**Protein content of unstressed wild-type baker's yeast (BY4742) grown on glucose (1 to 270 of 1083)**

Whole-cell protein extracts were prepared from exponentially growing wild-type Saccharomyces cerevisiae (strain BY4742) in synthetic complete glucose medium. This strain is the parent of engineered strains that carry only one of yeast's two eIF4G translation initiation factor paralogues, and it serves as the unstressed reference for a study of the response to hydrogen peroxide.

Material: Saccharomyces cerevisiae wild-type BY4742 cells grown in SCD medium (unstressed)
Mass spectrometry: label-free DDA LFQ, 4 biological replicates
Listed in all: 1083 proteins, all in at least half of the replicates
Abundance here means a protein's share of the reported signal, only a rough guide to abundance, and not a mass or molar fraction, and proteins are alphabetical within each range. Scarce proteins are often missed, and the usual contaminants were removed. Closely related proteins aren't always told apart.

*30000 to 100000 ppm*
PDC1 – Pyruvate decarboxylase isozyme 1 [P06169]
TDH3 – Glyceraldehyde-3-phosphate dehydrogenase 3 [P00359]
TEF1 – Elongation factor 1-alpha [P02994]

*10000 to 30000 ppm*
ADH1 – Alcohol dehydrogenase 1 [P00330]
CDC19 – Pyruvate kinase 1 [P00549]
ENO2 – Enolase 2 [P00925]
FBA1 – Fructose-bisphosphate aldolase [P14540]
GPM1 – Phosphoglycerate mutase 1 [P00950]
PGK1 – Phosphoglycerate kinase [P00560]
PYK2 – Pyruvate kinase 2 [P52489]
RPS1B – Small ribosomal subunit protein eS1B [P23248]
TPI1 – Triosephosphate isomerase [P00942]

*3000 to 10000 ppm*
ACT1 – Actin [P60010]
AHP1 – Peroxiredoxin AHP1 [P38013]
ALD6 – Magnesium-activated aldehyde dehydrogenase, cytosolic [P54115]
ASC1 – Small ribosomal subunit protein RACK1 [P38011]
EFB1 – Elongation factor 1-beta [P32471]
EFT1 – Elongation factor 2 [P32324]
GSP1/GSP2 – GTP-binding nuclear protein GSP1/CNR1 [P32835]
HSC82 – ATP-dependent molecular chaperone HSC82 [P15108]
HTB2/HTB1 – Histone H2B.2 [P02294]
PGI1 – Glucose-6-phosphate isomerase [P12709]
PMA1/PMA2 – Plasma membrane ATPase 1 [P05030]
RPG1 – Eukaryotic translation initiation factor 3 subunit A [P38249]
RPL10 – Large ribosomal subunit protein uL16 [P41805]
RPL11B/RPL11A – Large ribosomal subunit protein uL5B [Q3E757]
RPL12B/RPL12A – Large ribosomal subunit protein uL11B [P0CX54]
RPL13B – Large ribosomal subunit protein eL13B [P40212]
RPL14A – Large ribosomal subunit protein eL14A [P36105]
RPL15A – Large ribosomal subunit protein eL15A [P05748]
RPL16A – Large ribosomal subunit protein uL13A [P26784]
RPL16B – Large ribosomal subunit protein uL13B [P26785]
RPL17A – Large ribosomal subunit protein uL22A [P05740]
RPL18B/RPL18A – Large ribosomal subunit protein eL18B [P0CX50]
RPL19B/RPL19A – Large ribosomal subunit protein eL19 [P0CX83]
RPL1B/RPL1A – Large ribosomal subunit protein uL1B [P0CX44]
RPL20B/RPL20A – Large ribosomal subunit protein eL20B [P0CX24]
RPL21A – Large ribosomal subunit protein eL21A [Q02753]
RPL23B/RPL23A – Large ribosomal subunit protein uL14B [P0CX42]
RPL25 – Large ribosomal subunit protein uL23 [P04456]
RPL26B – Large ribosomal subunit protein uL24B [P53221]
RPL27B/RPL27A – Large ribosomal subunit protein eL27B [P0C2H7]
RPL2B/RPL2A – Large ribosomal subunit protein uL2B [P0CX46]
RPL3 – Large ribosomal subunit protein uL3 [P14126]
RPL30 – Large ribosomal subunit protein eL30 [P14120]
RPL31A/RPL31B – Large ribosomal subunit protein eL31A [P0C2H8]
RPL32 – Large ribosomal subunit protein eL32 [P38061]
RPL33A – Large ribosomal subunit protein eL33A [P05744]
RPL34A/RPL34B – Large ribosomal subunit protein eL34A [P87262]
RPL4A – Large ribosomal subunit protein uL4A [P10664]
RPL5 – Large ribosomal subunit protein uL18 [P26321]
RPL6B – Large ribosomal subunit protein eL6B [P05739]
RPL7A – Large ribosomal subunit protein uL30A [P05737]
RPL8B – Large ribosomal subunit protein eL8B [P29453]
RPL9A – Large ribosomal subunit protein uL6A [P05738]
RPN9 – 26S proteasome regulatory subunit RPN9 [Q04062]
RPP0 – Large ribosomal subunit protein uL10 [P05317]
RPS0B – Small ribosomal subunit protein uS2B [P46654]
RPS10A/RPS10B – Small ribosomal subunit protein eS10A [Q08745]
RPS11B/RPS11A – Small ribosomal subunit protein uS17B [P0CX48]
RPS12 – Small ribosomal subunit protein eS12 [P48589]
RPS13 – Small ribosomal subunit protein uS15 [P05756]
RPS14B – Small ribosomal subunit protein uS11B [P39516]
RPS15 – Small ribosomal subunit protein uS19 [Q01855]
RPS16B/RPS16A – Small ribosomal subunit protein uS9B [P0CX52]
RPS17B/RPS17A – Small ribosomal subunit protein eS17B [P14127]
RPS18B/RPS18A – Small ribosomal subunit protein uS13B [P0CX56]
RPS19B/RPS19A – Small ribosomal subunit protein eS19B [P07281]
RPS2 – Small ribosomal subunit protein uS5 [P25443]
RPS20 – Small ribosomal subunit protein uS10 [P38701]
RPS22B/RPS22A – Small ribosomal subunit protein uS8B [Q3E7Y3]
RPS24B/RPS24A – Small ribosomal subunit protein eS24B [P0CX32]
RPS25A/RPS25B – Small ribosomal subunit protein eS25A [Q3E792]
RPS26A/RPS26B – Small ribosomal subunit protein eS26A [P39938]
RPS27B/RPS27A – Small ribosomal subunit protein eS27B [P38711]
RPS3 – Small ribosomal subunit protein uS3 [P05750]
RPS4B/RPS4A – Small ribosomal subunit protein eS4B [P0CX36]
RPS5 – Small ribosomal subunit protein uS7 [P26783]
RPS6B/RPS6A – Small ribosomal subunit protein eS6B [P0CX38]
RPS7A – Small ribosomal subunit protein eS7A [P26786]
RPS7B – Small ribosomal subunit protein eS7B [P48164]
RPS8B/RPS8A – Small ribosomal subunit protein eS8B [P0CX40]
RPS9B – Small ribosomal subunit protein uS4B [P05755]
SAH1 – Adenosylhomocysteinase [P39954]
SSA2 – Heat shock protein SSA2 [P10592]
SSB2 – Ribosome-associated molecular chaperone SSB2 [P40150]
TIF1 – ATP-dependent RNA helicase eIF4A [P10081]
TSA1 – Peroxiredoxin TSA1 [P34760]
TSL1 – Trehalose synthase complex regulatory subunit TSL1 [P38427]
YEF3 – Elongation factor 3A [P16521]

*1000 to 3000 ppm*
ACC1 – Acetyl-CoA carboxylase [Q00955]
ADH3 – Alcohol dehydrogenase 3, mitochondrial [P07246]
ADO1 – Adenosine kinase [P47143]
ARA1 – D-arabinose dehydrogenase [NAD(P)+] heavy chain [P38115]
ARF1 – ADP-ribosylation factor 1 [P11076]
ARO8 – Aromatic/aminoadipate aminotransferase 1 [P53090]
BMH1 – Protein BMH1 [P29311]
CPR1 – Peptidyl-prolyl cis-trans isomerase [P14832]
CYS4 – Cystathionine beta-synthase [P32582]
ENO1 – Enolase 1 [P00924]
FAS1 – Fatty acid synthase subunit beta [P07149]
FAS2 – Fatty acid synthase subunit alpha [P19097]
FPR1 – FK506-binding protein 1 [P20081]
GLT1 – Glutamate synthase [NADH] [Q12680]
GND1 – 6-phosphogluconate dehydrogenase, decarboxylating 1 [P38720]
GPD1 – Glycerol-3-phosphate dehydrogenase [NAD(+)] 1 [Q00055]
GPP1 – Glycerol-1-phosphate phosphohydrolase 1 [P41277]
GUA1 – GMP synthase [glutamine-hydrolyzing] [P38625]
HHF1 – Histone H4 [P02309]
HHT1 – Histone H3 [P61830]
HSP60 – Heat shock protein 60, mitochondrial [P19882]
HTA2/HTA1 – Histone H2A.2 [P04912]
HXK2 – Hexokinase-2 [P04807]
ILV5 – Ketol-acid reductoisomerase, mitochondrial [P06168]
IPP1 – Inorganic pyrophosphatase [P00817]
MET6 – 5-methyltetrahydropteroyltriglutamate--homocysteine methyltransferase [P05694]
OLA1 – Obg-like ATPase 1 [P38219]
PAB1 – Polyadenylate-binding protein, cytoplasmic and nuclear [P04147]
PFK2 – ATP-dependent 6-phosphofructokinase subunit beta [P16862]
POR1 – Non-selective voltage-gated ion channel 1 [P04840]
PSA1 – Mannose-1-phosphate guanyltransferase [P41940]
QRI1 – UDP-N-acetylglucosamine pyrophosphorylase [P43123]
RPL17B – Large ribosomal subunit protein uL22B [P46990]
RPL24A – Large ribosomal subunit protein eL24A [P04449]
RPL28 – Large ribosomal subunit protein uL15 [P02406]
RPL35B/RPL35A – Large ribosomal subunit protein uL29B [P0CX85]
RPL36B – Large ribosomal subunit protein eL36B [O14455]
RPL38 – Large ribosomal subunit protein eL38 [P49167]
RPL43B/RPL43A – Large ribosomal subunit protein eL43B [P0CX26]
RPP2A – Large ribosomal subunit protein P2A [P05319]
RPS1A – Small ribosomal subunit protein eS1A [P33442]
RPS21A – Small ribosomal subunit protein eS21A [P0C0V8]
RPS23B/RPS23A – Small ribosomal subunit protein uS12B [P0CX30]
RPS28A – Small ribosomal subunit protein eS28A [Q3E7X9]
RPS30B/RPS30A – Small ribosomal subunit protein eS30B [P0CX34]
RPS31/RPL40B/RPL40A/… – Ubiquitin-ribosomal protein eS31 fusion protein [P05759]
SAM1 – S-adenosylmethionine synthase 1 [P10659]
SAM2 – S-adenosylmethionine synthase 2 [P19358]
SEC53 – Phosphomannomutase [P07283]
SOD1 – Superoxide dismutase [Cu-Zn] [P00445]
SSA1 – Heat shock protein SSA1 [P10591]
SSB1 – Ribosome-associated molecular chaperone SSB1 [P11484]
SSC1 – Import motor subunit, mitochondrial [P0CS90]
SSD1 – Protein SSD1 [P24276]
SSE1 – Heat shock protein homolog SSE1 [P32589]
STM1 – Suppressor protein STM1 [P39015]
TDH2 – Glyceraldehyde-3-phosphate dehydrogenase 2 [P00358]
TEF4 – Elongation factor 1-gamma 2 [P36008]
TKL1 – Transketolase 1 [P23254]
TMA19 – Translationally-controlled tumor protein homolog [P35691]
TRX2 – Thioredoxin-2 [P22803]
TY1B-ER1/TY1B-PR1 – Transposon Ty1-ER1 Gag-Pol polyprotein [Q03612]
URA1 – Dihydroorotate dehydrogenase (fumarate) [P28272]
VMA1 – V-type proton ATPase catalytic subunit A [P17255]
VMA2 – V-type proton ATPase subunit B [P16140]

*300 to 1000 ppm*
AAT2 – Aspartate aminotransferase, cytoplasmic [P23542]
ABP1 – Actin-binding protein [P15891]
ACO1 – Aconitate hydratase, mitochondrial [P19414]
ACS2 – Acetyl-coenzyme A synthetase 2 [P52910]
ADE3 – C-1-tetrahydrofolate synthase, cytoplasmic [P07245]
ADK1 – Adenylate kinase [P07170]
ALA1 – Alanine--tRNA ligase, mitochondrial [P40825]
APE3 – Aminopeptidase Y [P37302]
ARB1 – ABC transporter ATP-binding protein ARB1 [P40024]
ARC1 – tRNA-aminoacylation cofactor ARC1 [P46672]
ARO4 – Phospho-2-dehydro-3-deoxyheptonate aldolase, tyrosine-inhibited [P32449]
ATP1 – ATP synthase subunit alpha, mitochondrial [P07251]
ATP2 – ATP synthase subunit beta, mitochondrial [P00830]
BAT1 – Branched-chain-amino-acid aminotransferase, mitochondrial [P38891]
BMH2 – Protein BMH2 [P34730]
CAM1 – Elongation factor 1-gamma 1 [P29547]
CDC33 – Eukaryotic translation initiation factor 4E [P07260]
CDC48 – Cell division control protein 48 [P25694]
CDC60 – Leucine--tRNA ligase, cytoplasmic [P26637]
CHC1 – Clathrin heavy chain [P22137]
COF1 – Cofilin [Q03048]
CPR6 – Peptidyl-prolyl cis-trans isomerase CPR6 [P53691]
CRN1 – Coronin-like protein [Q06440]
CYS3 – Cystathionine gamma-lyase [P31373]
DBP5 – ATP-dependent RNA helicase DBP5 [P20449]
DED1 – ATP-dependent RNA helicase DED1 [P06634]
DED81 – Asparagine--tRNA ligase, cytoplasmic [P38707]
DPS1 – Aspartate--tRNA ligase, cytoplasmic [P04802]
ECM33 – Cell wall protein ECM33 [P38248]
EGD2 – Nascent polypeptide-associated complex subunit alpha [P38879]
ERG10 – Acetyl-CoA acetyltransferase [P41338]
ERG13 – Hydroxymethylglutaryl-CoA synthase [P54839]
ERG20 – Farnesyl pyrophosphate synthase [P08524]
FRS1 – Phenylalanine--tRNA ligase beta subunit [P15624]
FUR1 – Uracil phosphoribosyltransferase [P18562]
GCD11 – Eukaryotic translation initiation factor 2 subunit gamma [P32481]
GLN1 – Glutamine synthetase [P32288]
GRS1 – Glycine--tRNA ligase 1, mitochondrial [P38088]
GUK1 – Guanylate kinase [P15454]
GUS1 – Glutamate--tRNA ligase, cytoplasmic [P46655]
HAS1 – ATP-dependent RNA helicase HAS1 [Q03532]
HOM2 – Aspartate-semialdehyde dehydrogenase [P13663]
HOM6 – Homoserine dehydrogenase [P31116]
HSP104 – Heat shock protein 104 [P31539]
HSP82 – ATP-dependent molecular chaperone HSP82 [P02829]
HYP2 – Eukaryotic translation initiation factor 5A-1 [P23301]
ILS1 – Isoleucine--tRNA ligase, cytoplasmic [P09436]
IMD3 – Inosine-5'-monophosphate dehydrogenase 3 [P50095]
IMD4 – Inosine-5'-monophosphate dehydrogenase 4 [P50094]
KAP123 – Importin subunit beta-4 [P40069]
KAR2 – Endoplasmic reticulum chaperone BiP [P16474]
KRS1 – Lysine--tRNA ligase, cytoplasmic [P15180]
LAT1 – Dihydrolipoyllysine-residue acetyltransferase component of pyruvate dehydrogenase complex, mitochondrial [P12695]
LYS21 – Homocitrate synthase, mitochondrial [Q12122]
MBF1 – Multiprotein-bridging factor 1 [O14467]
MES1 – Methionine--tRNA ligase, cytoplasmic [P00958]
MIA40 – Mitochondrial intermembrane space import and assembly protein 40 [P36046]
MMF1 – Protein MMF1, mitochondrial [P40185]
MRH1 – Protein MRH1 [Q12117]
NOP2 – 25S rRNA (cytosine(2870)-C(5))-methyltransferase [P40991]
NOP58 – Nucleolar protein 58 [Q12499]
OXP1 – 5-oxoprolinase [P28273]
OYE2 – NADPH dehydrogenase 2 [Q03558]
PDB1 – Pyruvate dehydrogenase E1 component subunit beta, mitochondrial [P32473]
PET9 – ADP,ATP carrier protein 2 [P18239]
PFK1 – ATP-dependent 6-phosphofructokinase subunit alpha [P16861]
PHO88 – SRP-independent targeting protein 3 [P38264]
PIL1 – Sphingolipid long chain base-responsive protein PIL1 [P53252]
RIB4 – 6,7-dimethyl-8-ribityllumazine synthase [P50861]
RNR2 – Ribonucleoside-diphosphate reductase small chain 1 [P09938]
RNR4 – Ribonucleoside-diphosphate reductase small chain 2 [P49723]
RPL22A – Large ribosomal subunit protein eL22A [P05749]
RPL24B – Large ribosomal subunit protein eL24B [P24000]
RPL26A – Large ribosomal subunit protein uL24A [P05743]
RPL33B – Large ribosomal subunit protein eL33B [P41056]
RPL39 – Large ribosomal subunit protein eL39 [P04650]
RPL42B/RPL42A – Large ribosomal subunit protein eL42B [P0CX28]
RPL6A – Large ribosomal subunit protein eL6A [Q02326]
RPL8A – Large ribosomal subunit protein eL8A [P17076]
RPP2B – Large ribosomal subunit protein P2B [P02400]
RPS29A – Small ribosomal subunit protein uS14A [P41057]
RTN1 – Reticulon-like protein 1 [Q04947]
SAR1 – Small COPII coat GTPase SAR1 [P20606]
SES1 – Serine--tRNA ligase, cytoplasmic [P07284]
SHM1 – Serine hydroxymethyltransferase, mitochondrial [P37292]
SHM2 – Serine hydroxymethyltransferase, cytosolic [P37291]
SPE3 – Spermidine synthase SPE3 [Q12074]
SSS1 – Protein transport protein SSS1 [P35179]
SSZ1 – Ribosome-associated complex subunit SSZ1 [P38788]
STI1 – Heat shock protein STI1 [P15705]
SUB2 – ATP-dependent RNA helicase SUB2 [Q07478]
TAL1 – Transaldolase [P15019]
THR4 – Threonine synthase [P16120]
THS1 – Threonine--tRNA ligase, cytoplasmic [P04801]
TIF3 – Eukaryotic translation initiation factor 4B [P34167]
TRP5 – Tryptophan synthase [P00931]
TRR1 – Thioredoxin reductase 1 [P29509]
TUB2 – Tubulin beta chain [P02557]
UBA1 – Ubiquitin-activating enzyme E1 1 [P22515]
UGP1 – UTP--glucose-1-phosphate uridylyltransferase [P32861]
URA2 – Multifunctional protein URA2 [P07259]
VAS1 – Valine--tRNA ligase, mitochondrial [P07806]
VMA4 – V-type proton ATPase subunit E [P22203]
VMA6 – V-type proton ATPase subunit d [P32366]
VPH1 – V-type proton ATPase subunit a, vacuolar isoform [P32563]
WTM1 – Transcriptional modulator WTM1 [Q12363]
YDJ1 – Mitochondrial protein import protein MAS5 [P25491]
YDL124W – NADPH-dependent alpha-keto amide reductase [Q07551]
YDR341C – Arginine--tRNA ligase, cytoplasmic [Q05506]
YMR226C – NADP-dependent 3-hydroxy acid dehydrogenase [Q05016]
YNL134C – Uncharacterized protein YNL134C [P53912]
YOP1 – Protein YOP1 [Q12402]
YPT1 – GTP-binding protein YPT1 [P01123]
YRA1 – RNA annealing protein YRA1 [Q12159]
ZUO1 – Zuotin [P32527]

Glycolytic and fermentative enzymes (TDH3, PDC1, ENO2, ADH1, CDC19) lead the list together with elongation factor 1-alpha, as expected for yeast fermenting glucose. Many ribosomal proteins follow closely, and the peroxiredoxin AHP1 and the trehalose synthase subunit TSL1 also rank among the most abundant proteins.